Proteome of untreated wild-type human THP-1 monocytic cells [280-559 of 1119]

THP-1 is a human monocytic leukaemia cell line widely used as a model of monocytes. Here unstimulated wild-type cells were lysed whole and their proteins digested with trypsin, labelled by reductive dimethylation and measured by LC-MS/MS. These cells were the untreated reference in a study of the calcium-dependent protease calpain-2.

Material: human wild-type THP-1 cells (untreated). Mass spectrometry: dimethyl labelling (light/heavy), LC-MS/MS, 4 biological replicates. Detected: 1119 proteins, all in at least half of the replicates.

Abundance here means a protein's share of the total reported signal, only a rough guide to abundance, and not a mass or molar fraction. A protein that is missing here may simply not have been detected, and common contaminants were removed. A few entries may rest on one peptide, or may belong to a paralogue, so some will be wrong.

- MCM6 (DNA replication licensing factor MCM6); 530 ppm
- PGM2 (Phosphopentomutase); 520 ppm
- RPL26/RPL26L1 (Large ribosomal subunit protein uL24); 520 ppm
- ATIC (Bifunctional purine biosynthesis protein ATIC); 520 ppm
- MCM3 (DNA replication licensing factor MCM3); 520 ppm
- EPB41L2 (Band 4.1-like protein 2); 520 ppm
- SOD2 (Superoxide dismutase [Mn], mitochondrial); 510 ppm
- RPS10/RPS10P5 (Small ribosomal subunit protein eS10); 510 ppm
- RPS20 (Small ribosomal subunit protein uS10); 510 ppm
- H1-10 (Histone H1.10); 510 ppm, found in 3 of 4
- EIF2S2 (Eukaryotic translation initiation factor 2 subunit 2); 510 ppm
- HLA-B/HLA-C (HLA class I histocompatibility antigen, B alpha chain); 500 ppm
- IDH1 (Isocitrate dehydrogenase [NADP] cytoplasmic); 500 ppm
- PPIB (Peptidyl-prolyl cis-trans isomerase B); 500 ppm
- ACTBL2 (Beta-actin-like protein 2); 500 ppm
- RPL19 (Large ribosomal subunit protein eL19); 490 ppm
- DDX39B (Spliceosome RNA helicase DDX39B); 490 ppm
- DDX3X/DDX3Y (ATP-dependent RNA helicase DDX3X); 490 ppm
- ARPC2 (Actin-related protein 2/3 complex subunit 2); 490 ppm
- ERP29 (Endoplasmic reticulum resident protein 29); 490 ppm
- RPLP2 (Large ribosomal subunit protein P2); 480 ppm
- HNRNPR (Heterogeneous nuclear ribonucleoprotein R); 480 ppm
- NAP1L4 (Nucleosome assembly protein 1-like 4); 480 ppm
- EIF3A (Eukaryotic translation initiation factor 3 subunit A); 480 ppm
- CSRP1 (Cysteine and glycine-rich protein 1); 480 ppm
- LMAN2 (Vesicular integral-membrane protein VIP36); 470 ppm
- RAB1B (Ras-related protein Rab-1B); 470 ppm
- SH3BGRL (Adapter SH3BGRL); 470 ppm
- SRSF6 (Serine/arginine-rich splicing factor 6); 470 ppm
- SH3BGRL3 (SH3 domain-binding glutamic acid-rich-like protein 3); 460 ppm
- RPS13 (Small ribosomal subunit protein uS15); 450 ppm
- TUFM (Elongation factor Tu, mitochondrial); 450 ppm
- DLD (Dihydrolipoyl dehydrogenase, mitochondrial); 450 ppm
- RAD23B (UV excision repair protein RAD23 homolog B); 440 ppm
- YWHAH (14-3-3 protein eta); 440 ppm
- PSMA4 (Proteasome subunit alpha type-4); 440 ppm
- ARCN1 (Coatomer subunit delta); 440 ppm
- RPS11 (Small ribosomal subunit protein uS17); 430 ppm
- PREP (Prolyl endopeptidase); 430 ppm
- RPL13 (Large ribosomal subunit protein eL13); 430 ppm
- GNB1/GNB4/GNB2 (Guanine nucleotide-binding protein G(I)/G(S)/G(T) subunit beta-1); 430 ppm
- CORO1C (Coronin-1C); 420 ppm
- PAICS (Bifunctional phosphoribosylaminoimidazole carboxylase/phosphoribosylaminoimidazole succinocarboxamide synthetase); 420 ppm
- MYL12A/MYL9/MYL12B (Myosin regulatory light chain 12A); 420 ppm
- SRSF2 (Serine/arginine-rich splicing factor 2); 420 ppm
- THRAP3 (Thyroid hormone receptor-associated protein 3); 420 ppm
- RPL21 (Large ribosomal subunit protein eL21); 420 ppm
- RAB11FIP1 (Rab11 family-interacting protein 1); 420 ppm, found in 2 of 4
- RPS14 (Small ribosomal subunit protein uS11); 420 ppm
- PECAM1 (Platelet endothelial cell adhesion molecule); 410 ppm
- CD63 (CD63 antigen); 410 ppm
- RUVBL1 (RuvB-like 1); 410 ppm
- EIF3J (Eukaryotic translation initiation factor 3 subunit J); 410 ppm
- COTL1 (Coactosin-like protein); 400 ppm
- MYL6 (Myosin light polypeptide 6); 400 ppm
- EIF3B (Eukaryotic translation initiation factor 3 subunit B); 400 ppm
- KPNB1 (Importin subunit beta-1); 400 ppm
- OLA1 (Obg-like ATPase 1); 390 ppm
- RBBP4 (Histone-binding protein RBBP4); 390 ppm
- RSL1D1 (Ribosomal L1 domain-containing protein 1); 390 ppm
- FH (Fumarate hydratase, mitochondrial); 390 ppm
- CHI3L1 (Chitinase-3-like protein 1); 390 ppm
- ARPC5 (Actin-related protein 2/3 complex subunit 5); 380 ppm
- RPL29 (Large ribosomal subunit protein eL29); 380 ppm
- SF3B1 (Splicing factor 3B subunit 1); 380 ppm
- DHX15 (ATP-dependent RNA helicase DHX15); 380 ppm
- RPL24 (Large ribosomal subunit protein eL24); 380 ppm
- PSMA5 (Proteasome subunit alpha type-5); 380 ppm
- PAK2 (Serine/threonine-protein kinase PAK 2); 370 ppm
- CCT2 (T-complex protein 1 subunit beta); 370 ppm
- STAT1 (Signal transducer and activator of transcription 1-alpha/beta); 370 ppm
- IRF2BP2 (Interferon regulatory factor 2-binding protein 2); 370 ppm
- ANP32E (Acidic leucine-rich nuclear phosphoprotein 32 family member E); 370 ppm
- EWSR1 (RNA-binding protein EWS); 370 ppm
- RPL23 (Large ribosomal subunit protein uL14); 370 ppm
- NACA/NACA4P (Nascent polypeptide-associated complex subunit alpha); 360 ppm
- COPB2 (Coatomer subunit beta'); 360 ppm
- WDR11 (WD repeat-containing protein 11); 360 ppm
- MYH14 (Myosin-14); 360 ppm
- LRPPRC (Leucine-rich PPR motif-containing protein, mitochondrial); 360 ppm
- PARK7 (Parkinson disease protein 7); 360 ppm
- PTGES3 (Prostaglandin E synthase 3); 360 ppm
- TOP1 (DNA topoisomerase 1); 360 ppm
- CEP290 (Centrosomal protein of 290 kDa); 350 ppm
- RAB7A (Ras-related protein Rab-7a); 350 ppm
- EIF3H (Eukaryotic translation initiation factor 3 subunit H); 350 ppm
- LAMP1 (Lysosome-associated membrane glycoprotein 1); 350 ppm
- ILF2 (Interleukin enhancer-binding factor 2); 350 ppm
- DPP7 (Dipeptidyl peptidase 2); 350 ppm
- CBX5 (Chromobox protein homolog 5); 350 ppm
- NAPRT (Nicotinate phosphoribosyltransferase); 350 ppm
- CAPRIN1 (Caprin-1); 350 ppm
- AK2 (Adenylate kinase 2, mitochondrial); 350 ppm
- USP14 (Ubiquitin carboxyl-terminal hydrolase 14); 340 ppm
- IMPDH2/IMPDH1 (Inosine-5'-monophosphate dehydrogenase 2); 340 ppm
- PPM1G (Protein phosphatase 1G); 340 ppm
- ACO2 (Aconitate hydratase, mitochondrial); 340 ppm
- STMN2 (Stathmin-2); 340 ppm
- ATP6V1A (V-type proton ATPase catalytic subunit A); 340 ppm
- FKBP4 (Peptidyl-prolyl cis-trans isomerase FKBP4); 340 ppm
- COLGALT1 (Procollagen galactosyltransferase 1); 340 ppm
- CCT6A (T-complex protein 1 subunit zeta); 330 ppm
- PSMA1 (Proteasome subunit alpha type-1); 330 ppm
- PSMA6 (Proteasome subunit alpha type-6); 330 ppm
- GSTP1 (Glutathione S-transferase P); 330 ppm
- RPS25 (Small ribosomal subunit protein eS25); 330 ppm, found in 3 of 4
- RPL18 (Large ribosomal subunit protein eL18); 330 ppm
- AHSA1 (Activator of 90 kDa heat shock protein ATPase homolog 1); 320 ppm
- H2BC21/H2BC3/H2BC17/… (Histone H2B type 2-E); 320 ppm
- SLC1A5 (Neutral amino acid transporter B(0)); 320 ppm
- PSAT1 (Phosphoserine aminotransferase); 320 ppm
- RPL22 (Large ribosomal subunit protein eL22); 320 ppm
- NOLC1 (Nucleolar and coiled-body phosphoprotein 1); 310 ppm
- SAFB (Scaffold attachment factor B1); 310 ppm
- ERP44 (Endoplasmic reticulum resident protein 44); 310 ppm
- HADHB (Trifunctional enzyme subunit beta, mitochondrial); 310 ppm
- SF3B3 (Splicing factor 3B subunit 3); 310 ppm
- ARHGEF2 (Rho guanine nucleotide exchange factor 2); 310 ppm
- PPIF/FCRLB (Peptidyl-prolyl cis-trans isomerase F, mitochondrial); 300 ppm
- PSMD2 (26S proteasome non-ATPase regulatory subunit 2); 300 ppm
- DYNC1I2 (Cytoplasmic dynein 1 intermediate chain 2); 300 ppm
- MYDGF (Myeloid-derived growth factor); 300 ppm
- PSMA3 (Proteasome subunit alpha type-3); 300 ppm
- BCLAF1 (Bcl-2-associated transcription factor 1); 300 ppm
- KIF5B/KIF5C/KIF5A (Kinesin-1 heavy chain); 300 ppm
- DDOST (Dolichyl-diphosphooligosaccharide--protein glycosyltransferase 48 kDa subunit); 300 ppm
- SRRT (Serrate RNA effector molecule homolog); 300 ppm
- VCL (Vinculin); 300 ppm
- PSME1 (Proteasome activator complex subunit 1); 300 ppm
- RCSD1 (CapZ-interacting protein); 300 ppm
- TRIM25 (E3 ubiquitin/ISG15 ligase TRIM25); 300 ppm
- DOCK5/KIF11 (Dedicator of cytokinesis protein 5); 290 ppm, found in 3 of 4
- RPS27 (Small ribosomal subunit protein eS27); 290 ppm
- UBE2L3/UBE2L5 (Ubiquitin-conjugating enzyme E2 L3); 290 ppm
- MCM4 (DNA replication licensing factor MCM4); 290 ppm
- BTF3 (Transcription factor BTF3); 290 ppm
- RPS26/RPS26P11 (Small ribosomal subunit protein eS26); 290 ppm
- PSMB1 (Proteasome subunit beta type-1); 290 ppm
- PRPF19 (Pre-mRNA-processing factor 19); 290 ppm
- CCAR2 (Cell cycle and apoptosis regulator protein 2); 280 ppm
- SF1 (Splicing factor 1); 280 ppm
- RPS19 (Small ribosomal subunit protein eS19); 280 ppm
- PSMA2 (Proteasome subunit alpha type-2); 280 ppm
- DYNC1H1 (Cytoplasmic dynein 1 heavy chain 1); 280 ppm
- LARS1 (Leucine--tRNA ligase, cytoplasmic); 270 ppm
- DNAJB11 (DnaJ homolog subfamily B member 11); 270 ppm
- SRSF7 (Serine/arginine-rich splicing factor 7); 270 ppm
- PNP (Purine nucleoside phosphorylase); 270 ppm
- TBCA (Tubulin-specific chaperone A); 270 ppm
- ALYREF (THO complex subunit 4); 270 ppm
- HNRNPUL2 (Heterogeneous nuclear ribonucleoprotein U-like protein 2); 270 ppm
- LASP1 (LIM and SH3 domain protein 1); 270 ppm
- MAP4 (Microtubule-associated protein 4); 270 ppm
- ASS1 (Argininosuccinate synthase); 260 ppm
- SKP1 (S-phase kinase-associated protein 1); 260 ppm
- GMPS (GMP synthase [glutamine-hydrolyzing]); 260 ppm
- H2AZ2/H2AZ1 (Histone H2A.V); 260 ppm
- ARF1/ARF3 (ADP-ribosylation factor 1); 260 ppm
- PABPN1/BCL2L2 (Polyadenylate-binding protein 2); 250 ppm
- VAPA/VAPB (Vesicle-associated membrane protein-associated protein A); 250 ppm
- PRDX2 (Peroxiredoxin-2); 250 ppm
- ATP5F1D (ATP synthase F(1) complex subunit delta, mitochondrial); 250 ppm
- TCEA1 (Transcription elongation factor A protein 1); 250 ppm
- LMNB2 (Lamin-B2); 250 ppm
- EIF3D (Eukaryotic translation initiation factor 3 subunit D); 250 ppm
- HP1BP3 (Heterochromatin protein 1-binding protein 3); 250 ppm
- NME1 (Nucleoside diphosphate kinase A); 250 ppm
- DBI (Acyl-CoA-binding protein); 250 ppm
- SUPT16H (FACT complex subunit SPT16); 250 ppm
- CPSF6 (Cleavage and polyadenylation specificity factor subunit 6); 250 ppm
- C1QBP (Complement component 1 Q subcomponent-binding protein, mitochondrial); 250 ppm, found in 3 of 4
- CNPY2 (Protein canopy homolog 2); 240 ppm
- PDCD6IP (Programmed cell death 6-interacting protein); 240 ppm
- CYB5R3 (NADH-cytochrome b5 reductase 3); 240 ppm
- NOP58 (Nucleolar protein 58); 240 ppm
- UBE2N/UBE2NL (Ubiquitin-conjugating enzyme E2 N); 240 ppm
- EIF2S3/EIF2S3B (Eukaryotic translation initiation factor 2 subunit 3); 240 ppm
- MKI67 (Proliferation marker protein Ki-67); 240 ppm
- VDAC3 (Non-selective voltage-gated ion channel VDAC3); 240 ppm
- EIF5 (Eukaryotic translation initiation factor 5); 240 ppm
- HNRNPH3 (Heterogeneous nuclear ribonucleoprotein H3); 240 ppm
- B2M (Beta-2-microglobulin); 240 ppm
- TPP1 (Tripeptidyl-peptidase 1); 240 ppm
- RNPEP (Aminopeptidase B); 230 ppm
- EIF3C/EIF3CL (Eukaryotic translation initiation factor 3 subunit C); 230 ppm
- DPYSL2/CRMP1/DPYSL3 (Dihydropyrimidinase-related protein 2); 230 ppm
- ADH5 (Alcohol dehydrogenase class-3); 230 ppm
- MX1/MX2 (Interferon-induced GTP-binding protein Mx1); 230 ppm
- PSMB8 (Proteasome subunit beta type-8); 230 ppm
- GATD3 (Glutamine amidotransferase-like class 1 domain-containing protein 3, mitochondrial); 230 ppm
- PSMB7 (Proteasome subunit beta type-7); 230 ppm
- TXNL1 (Thioredoxin-like protein 1); 230 ppm
- RPL10A (Large ribosomal subunit protein uL1); 230 ppm
- LYN/HCK (Tyrosine-protein kinase Lyn); 230 ppm
- PSMA7/PSMA8 (Proteasome subunit alpha type-7); 230 ppm
- PLD3 (5'-3' exonuclease PLD3); 230 ppm
- ALDH9A1 (4-trimethylaminobutyraldehyde dehydrogenase); 230 ppm
- TUBAL3 (Tubulin alpha chain-like 3); 220 ppm
- HSD17B4 (Peroxisomal multifunctional enzyme type 2); 220 ppm
- SF3A1 (Splicing factor 3A subunit 1); 220 ppm
- MAT2A (S-adenosylmethionine synthase isoform type-2); 220 ppm
- ANXA11/ANXA13 (Annexin A11); 220 ppm
- TARDBP (TAR DNA-binding protein 43); 220 ppm
- PPIE (Peptidyl-prolyl cis-trans isomerase E); 220 ppm
- ACAT1 (Acetyl-CoA acetyltransferase, mitochondrial); 220 ppm
- GTF2I (General transcription factor II-I); 220 ppm
- TOR1AIP1 (Torsin-1A-interacting protein 1); 220 ppm
- UBAP2L (Ubiquitin-associated protein 2-like); 210 ppm
- GPR161 (G-protein coupled receptor 161); 210 ppm, found in 3 of 4
- PLEC (Plectin); 210 ppm
- RPL9 (Large ribosomal subunit protein uL6); 210 ppm
- METAP2 (Methionine aminopeptidase 2); 210 ppm
- EIF4H (Eukaryotic translation initiation factor 4H); 210 ppm
- CCT5 (T-complex protein 1 subunit epsilon); 210 ppm
- ALCAM (CD166 antigen); 210 ppm, found in 3 of 4
- HLA-C (HLA class I histocompatibility antigen, C alpha chain); 210 ppm, found in 3 of 4
- BANF1 (Barrier-to-autointegration factor); 210 ppm, found in 3 of 4
- CNPY3 (Protein canopy homolog 3); 210 ppm
- PSMC2 (26S proteasome regulatory subunit 7); 210 ppm
- RPS12 (Small ribosomal subunit protein eS12); 200 ppm
- ENO2 (Gamma-enolase); 200 ppm, found in 2 of 4
- ATP6V1B2/ATP6V1B1 (V-type proton ATPase subunit B, brain isoform); 200 ppm
- SMARCC2 (SWI/SNF complex subunit SMARCC2); 200 ppm
- POGZ (Pogo transposable element with ZNF domain); 200 ppm
- TPT1/TPT1P8 (Translationally-controlled tumor protein); 200 ppm
- RNASET2 (Ribonuclease T2); 200 ppm
- MCM2 (DNA replication licensing factor MCM2); 200 ppm
- MCM7 (DNA replication licensing factor MCM7); 200 ppm
- APRT (Adenine phosphoribosyltransferase); 200 ppm, found in 3 of 4
- SLC25A1 (Tricarboxylate transport protein, mitochondrial); 200 ppm
- ATP1B3 (Sodium/potassium-transporting ATPase subunit beta-3); 200 ppm, found in 3 of 4
- TFG (Protein TFG); 200 ppm
- PSMD1 (26S proteasome non-ATPase regulatory subunit 1); 200 ppm
- ETF1 (Eukaryotic peptide chain release factor subunit 1); 190 ppm
- DBNL (Drebrin-like protein); 190 ppm
- EVL (Ena/VASP-like protein); 190 ppm
- ARPC3 (Actin-related protein 2/3 complex subunit 3); 190 ppm
- PRDX6 (Peroxiredoxin-6); 190 ppm
- CTSS (Cathepsin S); 190 ppm
- CLTA (Clathrin light chain A); 190 ppm
- CALU (Calumenin); 190 ppm
- RCN1 (Reticulocalbin-1); 190 ppm
- SRRM1 (Serine/arginine repetitive matrix protein 1); 190 ppm
- ACIN1 (Apoptotic chromatin condensation inducer in the nucleus); 190 ppm
- TXNRD1 (Thioredoxin reductase 1, cytoplasmic); 180 ppm
- CSDE1 (Cold shock domain-containing protein E1); 180 ppm
- PPA1 (Inorganic pyrophosphatase); 180 ppm, found in 3 of 4
- DUT (Deoxyuridine 5'-triphosphate nucleotidohydrolase, mitochondrial); 180 ppm
- PFDN2 (Prefoldin subunit 2); 180 ppm
- SSRP1 (FACT complex subunit SSRP1); 180 ppm
- LRRC59 (Leucine-rich repeat-containing protein 59); 180 ppm, found in 3 of 4
- TOP2A (DNA topoisomerase 2-alpha); 180 ppm
- RPN2 (Dolichyl-diphosphooligosaccharide--protein glycosyltransferase subunit 2); 180 ppm
- CAST (Calpastatin); 180 ppm
- RPL17 (Large ribosomal subunit protein uL22); 180 ppm, found in 3 of 4
- SLC16A3 (Monocarboxylate transporter 4); 180 ppm
- ITGB1 (Integrin beta-1); 180 ppm
- TPD52L2 (Tumor protein D54); 180 ppm
- GPX1 (Glutathione peroxidase 1); 180 ppm
- KARS1 (Lysine--tRNA ligase); 180 ppm
- UBA2 (SUMO-activating enzyme subunit 2); 180 ppm
- PPP2R1A/PPP2R1B (Serine/threonine-protein phosphatase 2A 65 kDa regulatory subunit A alpha isoform); 180 ppm
- SAE1 (SUMO-activating enzyme subunit 1); 170 ppm
- PURA (Transcriptional activator protein Pur-alpha); 170 ppm
- RPS16 (Small ribosomal subunit protein uS9); 170 ppm
- PLEK (Pleckstrin); 170 ppm
- ADAR (Double-stranded RNA-specific adenosine deaminase); 170 ppm, found in 3 of 4
- RALY (RNA-binding protein Raly); 170 ppm
- G3BP1 (Ras GTPase-activating protein-binding protein 1); 170 ppm
- TAPBP (Tapasin); 170 ppm
- ANXA1 (Annexin A1); 170 ppm
- GRB2 (Growth factor receptor-bound protein 2); 170 ppm, found in 3 of 4
- RBM8A (RNA-binding protein 8A); 170 ppm
- RBM14 (RNA-binding protein 14); 170 ppm
- HMGN1 (Non-histone chromosomal protein HMG-14); 170 ppm
- EIF1AX/EIF1AY (Eukaryotic translation initiation factor 1A, X-chromosomal); 170 ppm
- AGPS (Alkyldihydroxyacetonephosphate synthase, peroxisomal); 160 ppm
- IARS1 (Isoleucine--tRNA ligase, cytoplasmic); 160 ppm
- RPLP1 (Large ribosomal subunit protein P1); 160 ppm
- PRPF8 (Pre-mRNA-processing-splicing factor 8); 160 ppm